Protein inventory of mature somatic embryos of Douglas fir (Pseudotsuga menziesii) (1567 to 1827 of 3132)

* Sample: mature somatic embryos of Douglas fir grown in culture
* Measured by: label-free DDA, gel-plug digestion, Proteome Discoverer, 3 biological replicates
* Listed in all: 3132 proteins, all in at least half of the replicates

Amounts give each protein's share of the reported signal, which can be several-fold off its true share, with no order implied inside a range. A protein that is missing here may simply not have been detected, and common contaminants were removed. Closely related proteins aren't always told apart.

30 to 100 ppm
PSME_00000005-RA (Alpha-crystallin domain 32.1, putative isoform 1); PSME_00000032-RA (probable GPI-anchored adhesin-like protein PGA55 isoform X2); PSME_00000033-RA (probable protein arginine N-methyltransferase 1); PSME_00000046-RA (sucrose synthase 2); PSME_00000116-RA (YTH domain-containing family protein 1 isoform X1); PSME_00000241-RA (translation initiation factor eIF-2B subunit beta isoform X2); PSME_00000579-RA (clustered mitochondria protein isoform X1); PSME_00000817-RA (SAL1 phosphatase-like); PSME_00001044-RA (topless-related protein 1 isoform X1); PSME_00001106-RA (subtilisin-like protease); PSME_00001274-RA (arginine/serine-rich-splicing factor RSP41-like isoform X1); PSME_00001420-RA (tryptophan--tRNA ligase, cytoplasmic); PSME_00001565-RA (probable phospholipid hydroperoxide glutathione peroxidase); PSME_00001769-RA (probable phenylalanine--tRNA ligase alpha subunit isoform X1); PSME_00001780-RA (high mobility group B protein 1-like); PSME_00001833-RA (Rab2/RabB-family small GTPase); PSME_00001855-RA (ribonucleoprotein, chloroplast, putative); PSME_00001960-RA (CTP synthase-like isoform X2); PSME_00001964-RA (Desiccation-related protein PCC13-62); PSME_00002158-RA (DNA replication licensing factor MCM4); PSME_00002205-RA (asparagine--tRNA ligase, cytoplasmic 1-like); PSME_00002806-RA (protein MSP1-like); PSME_00003185-RA (WPP domain-interacting protein 2); PSME_00003310-RA (ras-related protein Rab7); PSME_00003364-RA (enhancer of mRNA-decapping protein 4); PSME_00003425-RA (naringenin,2-oxoglutarate 3-dioxygenase-like); PSME_00003586-RA (probable phosphoribosylformylglycinamidine synthase, chloroplastic/mitochondrial); PSME_00003605-RA (asparagine--tRNA ligase, cytoplasmic 1 isoform X2).
PSME_00003658-RA (NADH-ubiquinone oxidoreductase 20.9 kDa subunit); PSME_00004026-RA (alanine:glyoxylate aminotransferase 2 family protein); PSME_00004319-RA (probable phenylalanine--tRNA ligase beta subunit); PSME_00004321-RA (probable phenylalanine--tRNA ligase beta subunit); PSME_00004401-RA (FRIGIDA-like protein 3); PSME_00004438-RA (aminopeptidase M1); PSME_00004498-RA (coatomer subunit beta'-1-like isoform X1); PSME_00004553-RA (polyadenylate-binding protein-interacting protein 12-like); PSME_00004839-RA (V-type proton ATPase subunit C); PSME_00005178-RA (beta-glucosidase 44-like); PSME_00005305-RA (succinate dehydrogenase subunit 6, mitochondrial); PSME_00005413-RA (NPL4-like protein 1); PSME_00005472-RA (long chain acyl-CoA synthetase 4); PSME_00005563-RA (vacuolar protein sorting-associated protein 4B); PSME_00005757-RA (3-ketoacyl-CoA reductase 1 isoform 1); PSME_00005832-RA (NADP-dependent malic enzyme isoform X1); PSME_00005904-RA (GRF1-interacting factor 1-like isoform X1); PSME_00005934-RA (cysteine--tRNA ligase, cytoplasmic isoform X2); PSME_00006539-RA (ran-binding protein 10 isoform X1); PSME_00006614-RA (aldehyde dehydrogenase family 3 member H1); PSME_00006659-RA (heat shock 70 kDa protein 14-like); PSME_00006851-RA (probable linoleate 9S-lipoxygenase 5 isoform X1); PSME_00006965-RA (Actin-like ATPase superfamily protein isoform 1); PSME_00007376-RA (alpha carbonic anhydrase 7-like); PSME_00007504-RA (histidinol dehydrogenase, chloroplastic isoform X1); PSME_00007509-RA (phosphoglycerate mutase-like protein 1); PSME_00007847-RA (AP-2 complex subunit alpha-1); PSME_00007928-RA (presequence protease 2, chloroplastic/mitochondrial-like isoform X2).
PSME_00007961-RA (anther-specific proline-rich protein APG-like); PSME_00008030-RA (17.1 kDa class II heat shock protein-like); PSME_00008062-RA (actin-depolymerizing factor 7-like); PSME_00008211-RA (histone H2A.1); PSME_00008309-RA (fk506 binding protein, putative); PSME_00008320-RA (probable pectinesterase/pectinesterase inhibitor 51); PSME_00008322-RA (probable pectinesterase/pectinesterase inhibitor 51); PSME_00008417-RA (histidine--tRNA ligase); PSME_00008912-RA (nicotinamidase 2); PSME_00008938-RA (dnaJ protein ERDJ2A); PSME_00009107-RA (dynamin-related protein 3A); PSME_00009108-RA (dynamin-related protein 3A); PSME_00009407-RA (LOW QUALITY PROTEIN: chromatin modification-related protein eaf-1-like); PSME_00009546-RA (probable 1-deoxy-D-xylulose-5-phosphate synthase 2, chloroplastic); PSME_00009589-RA (acyl-CoA-binding domain-containing protein 4-like isoform X2); PSME_00009974-RA (Cyanate hydratase, putative); PSME_00010325-RA (probable 3-hydroxyacyl-CoA dehydrogenase F54C8.1); PSME_00010361-RA (alpha-glucan water dikinase, chloroplastic-like); PSME_00010391-RA (Long-chain acyl-CoA synthetase 6); PSME_00011062-RA (NEDD8-activating enzyme E1 catalytic subunit); PSME_00012432-RA (LOW QUALITY PROTEIN: late embryogenesis abundant protein D-34); PSME_00012746-RA (uninformative); PSME_00013038-RA (66 kDa stress protein isoform X1); PSME_00013306-RA (translation initiation factor IF-2, chloroplastic isoform X1); PSME_00013310-RA (DNA damage-inducible protein 1 isoform X2); PSME_00013602-RA (probable chalcone--flavonone isomerase 3); PSME_00013611-RA (probable fructokinase-6, chloroplastic); PSME_00014007-RA (RNA polymerase II degradation factor 1-like isoform X3).
PSME_00014314-RA (probable protein phosphatase 2C 52); PSME_00014613-RA (DNA replication licensing factor MCM6); PSME_00014878-RA (thioredoxin O1, mitochondrial-like isoform X1); PSME_00014907-RA (casein kinase I isoform delta-like); PSME_00015181-RA (glutamate synthase 1); PSME_00015294-RA (DNA-directed RNA polymerases I and III subunit RPAC1 isoform X1); PSME_00015327-RA (coatomer subunit beta'-2); PSME_00015718-RA (3-isopropylmalate dehydrogenase 2, chloroplastic); PSME_00015855-RA (probable histone H2A.2 isoform X2); PSME_00016437-RA (LIM domain-containing protein WLIM1 isoform X1); PSME_00016664-RA (WD repeat-containing protein 48); PSME_00016739-RA (bifunctional protein FolD 2); PSME_00017058-RA (Uncharacterized protein isoform 2); PSME_00017072-RA (proteasome subunit alpha type, putative); PSME_00017103-RA; PSME_00017110-RA (tRNA-dihydrouridine(47) synthase); PSME_00017330-RA (pyruvate, phosphate dikinase, chloroplastic); PSME_00017345-RA (oxysterol-binding protein-related protein 4C-like isoform X1); PSME_00017665-RA (serine--glyoxylate aminotransferase); PSME_00017714-RA (DEAD-box ATP-dependent RNA helicase 20); PSME_00017871-RA (subtilisin-like protease); PSME_00017977-RA (translation machinery-associated protein 22); PSME_00018077-RA (ER membrane protein complex subunit 8/9 homolog); PSME_00018127-RA (4-hydroxy-tetrahydrodipicolinate synthase, chloroplastic-like); PSME_00018260-RA (remodeling and spacing factor 1 isoform X1); PSME_00018336-RA (alpha-galactosidase); PSME_00018460-RA (Plant basic secretory protein (BSP) family protein); PSME_00018543-RA (2-isopropylmalate synthase 2, chloroplastic-like).
PSME_00018556-RA ((DL)-glycerol-3-phosphatase 2 isoform X1); PSME_00018749-RA (LOW QUALITY PROTEIN: GMP synthase); PSME_00018770-RA (ATP synthase CF1 beta chain (chloroplast)); PSME_00019261-RA (protein RST1); PSME_00019388-RA (nascent polypeptide-associated complex subunit alpha-like protein 1); PSME_00019788-RA (expansin-B16-like); PSME_00019890-RA (alcohol dehydrogenase, putative); PSME_00020212-RA (guanylate-binding protein 5); PSME_00020438-RA (aquaporin PIP1-3-like); PSME_00020471-RA (40S ribosomal protein S6); PSME_00020553-RA (phenazine biosynthesis-like domain-containing protein 2 isoform X2); PSME_00020622-RA (glutathione S-transferase omega-like 2 isoform X2); PSME_00020790-RA (ATP-dependent Clp protease proteolytic subunit-related protein 3, chloroplastic); PSME_00020842-RA (probable phosphoribosylformylglycinamidine synthase, chloroplastic/mitochondrial); PSME_00020924-RA (probable cytosolic iron-sulfur protein assembly protein CIAO1 homolog isoform X2); PSME_00021154-RA (E3 ubiquitin-protein ligase KEG-like isoform X2); PSME_00021751-RA (putative methyltransferase DDB_G0268948); PSME_00022060-RA (UDP-glucuronic acid decarboxylase 6-like); PSME_00022106-RA (translationally-controlled tumor protein homolog); PSME_00022126-RA (extradiol ring-cleavage dioxygenase-like); PSME_00022708-RA (lysosomal Pro-X carboxypeptidase-like); PSME_00022950-RA (Uncharacterized protein isoform 1); PSME_00023010-RA (nuclear pore membrane glycoprotein 210); PSME_00024205-RA (glucose-1-phosphate adenylyltransferase large subunit 1); PSME_00024263-RA (mucin-19-like isoform X2); PSME_00024380-RA (GEM-like protein 5); PSME_00025089-RA (L-ascorbate peroxidase 3, peroxisomal); PSME_00025102-RA (S-adenosylmethionine synthase 1).
PSME_00025154-RA (mRNA turnover protein 4 homolog); PSME_00025182-RA (Mitochondrial glycoprotein family protein, putative isoform 1); PSME_00025231-RA (actin); PSME_00025265-RA (ankyrin repeat domain-containing protein 2); PSME_00025338-RA (threonine dehydratase biosynthetic, chloroplastic); PSME_00025367-RA (succinate dehydrogenase subunit 5, mitochondrial); PSME_00025431-RA (probable LRR receptor-like serine/threonine-protein kinase At1g56130); PSME_00025477-RA (L-galactono-1,4-lactone dehydrogenase, mitochondrial); PSME_00025607-RA (calcium-transporting ATPase 4, endoplasmic reticulum-type); PSME_00025796-RA (SEC1 family transport protein SLY1); PSME_00025838-RA (proliferating cell nuclear antigen); PSME_00025929-RA (peroxidase 5-like); PSME_00026049-RA (not_annotated); PSME_00026199-RA (aldehyde dehydrogenase family 2 member B7, mitochondrial-like); PSME_00026301-RA (leucine-rich repeat extensin-like protein 4); PSME_00026338-RA (Uncharacterized protein TCM_006340); PSME_00026655-RA (ERAD-associated E3 ubiquitin-protein ligase component HRD3A); PSME_00026772-RA; PSME_00026943-RA (late embryogenesis abundant protein D-34-like); PSME_00026983-RA (vacuolar-sorting receptor 1-like); PSME_00027111-RA (probable xyloglucan endotransglucosylase/hydrolase protein B); PSME_00027179-RA (heterogeneous nuclear ribonucleoprotein A1, A2/B1 homolog); PSME_00027608-RA (tubulin beta-1 chain isoform X2); PSME_00027753-RA (dihydroorotase, mitochondrial-like isoform X1); PSME_00027953-RA (CLP protease proteolytic subunit 2); PSME_00028000-RA (thioredoxin H-type-like); PSME_00028297-RA (vacuolar protein sorting-associated protein 26B); PSME_00028970-RA (peroxisomal (S)-2-hydroxy-acid oxidase GLO4-like).
PSME_00029235-RA (pyruvate decarboxylase 2); PSME_00029245-RA (zeaxanthin epoxidase, chloroplastic-like isoform X1); PSME_00029376-RA (lipoxygenase 6, chloroplastic); PSME_00029503-RA (tRNA (cytosine(34)-C(5))-methyltransferase); PSME_00030154-RA ((+)-neomenthol dehydrogenase-like isoform X1); PSME_00030267-RA (ribose-phosphate pyrophosphokinase 1); PSME_00030532-RA (long chain acyl-CoA synthetase 1 isoform X1); PSME_00030564-RA (probable cytosolic oligopeptidase A); PSME_00030715-RA (developmentally-regulated G-protein 2); PSME_00030975-RA (NEDD8-activating enzyme E1 regulatory subunit-like); PSME_00031572-RA (MLP-like protein 423); PSME_00031680-RA (delta-aminolevulinic acid dehydratase, chloroplastic isoform X1); PSME_00031932-RA (probable glucan endo-1,3-beta-glucosidase A6); PSME_00032151-RA (probable calcium-binding protein CML50); PSME_00032222-RA (50S ribosomal protein L13, chloroplastic); PSME_00032339-RA (LOW QUALITY PROTEIN: lysine-specific histone demethylase 1 homolog 3); PSME_00032758-RA (glutathione reductase, chloroplastic); PSME_00032877-RA (probable aldo-keto reductase 1 isoform X2); PSME_00032882-RA (bifunctional riboflavin kinase/FMN phosphatase); PSME_00032929-RA (cytosolic Fe-S cluster assembly factor NBP35); PSME_00032957-RA (ribulose-phosphate 3-epimerase, cytoplasmic isoform); PSME_00032969-RA (GEM-like 1); PSME_00033245-RA (dihydroflavonol-4-reductase); PSME_00033691-RA (mitochondrial import receptor subunit TOM9-2-like); PSME_00033888-RA (TIM-barrel signal transduction protein isoform 2); PSME_00034015-RA (argininosuccinate synthase, chloroplastic-like); PSME_00034024-RA (thiamine biosynthetic bifunctional enzyme TH1, chloroplastic isoform X2); PSME_00034041-RA (5-methyltetrahydropteroyltriglutamate--homocysteine methyltransferase).
PSME_00034361-RA (histone H2A); PSME_00034634-RA (dolichyl-diphosphooligosaccharide--protein glycosyltransferase subunit STT3B); PSME_00035382-RA (ATP-dependent zinc metalloprotease FTSH 5, mitochondrial); PSME_00035462-RA (probable ATP synthase 24 kDa subunit, mitochondrial); PSME_00035569-RA (peroxisomal membrane protein PEX14-like isoform X3); PSME_00035616-RA (desumoylating isopeptidase 1-like); PSME_00035785-RA (PHD finger protein ALFIN-LIKE 4); PSME_00036022-RA (ras-related protein RABA2a); PSME_00036137-RA (PI-PLC X domain-containing protein At5g67130); PSME_00036143-RA (eukaryotic translation initiation factor 2 subunit 3-like); PSME_00036835-RA (peroxidase 72-like); PSME_00036920-RA (nucleolar protein 56-like); PSME_00037078-RA (D-amino-acid transaminase, chloroplastic); PSME_00037713-RA (40S ribosomal protein S15-like); PSME_00037989-RA (serine/threonine-protein kinase SRK2E isoform X2); PSME_00038646-RA (outer envelope pore protein 16-2, chloroplastic-like isoform X2); PSME_00038780-RA (ATP-dependent zinc metalloprotease FTSH 10, mitochondrial-like); PSME_00038848-RA (granule-bound starch synthase 2, chloroplastic/amyloplastic); PSME_00039263-RA (chalcone synthase 1); PSME_00040603-RA (short-chain dehydrogenase reductase 2a-like); PSME_00040697-RA (LOW QUALITY PROTEIN: probable phosphomutase PMU1); PSME_00041450-RA (UDP-glycosyltransferase 74F2-like); PSME_00042165-RA; PSME_00042629-RA (LOW QUALITY PROTEIN: probable nucleoredoxin 1); PSME_00042722-RA (UPF0678 fatty acid-binding protein-like protein At1g79260); PSME_00042725-RA (60S ribosomal protein L26-1); PSME_00042848-RA (putative 3,4-dihydroxy-2-butanone kinase); PSME_00042934-RA (FAS-associated factor 2).
PSME_00043417-RA (probable 6-phosphogluconolactonase 4, chloroplastic-like); PSME_00043687-RA (eukaryotic initiation factor 4A-8); PSME_00044312-RA (beta-adaptin-like protein A); PSME_00044587-RA (tetratricopeptide repeat protein 1); PSME_00044862-RA (phosphoenolpyruvate carboxylase 4-like); PSME_00044892-RA (splicing factor 3B subunit 3); PSME_00045686-RA (lon protease homolog, mitochondrial-like, partial); PSME_00046440-RA (RNA polymerase II transcriptional coactivator KIWI); PSME_00046864-RA (cell division cycle 5-like protein); PSME_00047111-RA (transcription factor Pur-alpha 1-like isoform X1); PSME_00047352-RA (peroxidase 27-like); PSME_00047374-RA (Putative arsenical pump-driving ATPase); PSME_00047615-RA (phosphopantothenate--cysteine ligase 2); PSME_00047648-RA (LOW QUALITY PROTEIN: GDSL esterase/lipase At4g01130); PSME_00048393-RA (tRNA pseudouridine synthase A, mitochondrial-like); PSME_00049067-RA (2-methylene-furan-3-one reductase-like); PSME_00050511-RA (eukaryotic translation initiation factor 3 subunit C); PSME_00050816-RA (phenazine biosynthesis-like domain-containing protein 2); PSME_00051006-RA (24-methylene lophenol C-24 methyltransferase); PSME_00051129-RA (ubiquitin carboxyl-terminal hydrolase isozyme L5-like); PSME_00051690-RA (60S ribosomal protein L15-1); PSME_00052581-RA (TOM1-like protein 2); PSME_00052948-RA (2-isopropylmalate synthase 2, chloroplastic); PSME_00053056-RA (neurofilament heavy polypeptide-like); PSME_00053340-RA (alpha,alpha-trehalose-phosphate synthase); PSME_00053409-RA; PSME_00053522-RA (60S ribosomal protein L35-like); PSME_00053840-RA (60S ribosomal protein L31).
PSME_00053986-RA (cinnamoyl-CoA reductase 1-like); PSME_00054060-RA (uninformative); PSME_00054997-RA (BAHD acyltransferase DCR); PSME_00055141-RA (heat shock 22 kDa protein, mitochondrial isoform X1); PSME_00056127-RA (acetyl-CoA carboxylase beta subunit (chloroplast)); PSME_00056369-RA (50S ribosomal protein L6, chloroplastic-like); PSME_00056531-RA (probable acetyltransferase NATA1-like); PSME_00056584-RA (ataxin-3 homolog isoform X2); PSME_00056854-RA (glycylpeptide N-tetradecanoyltransferase 1).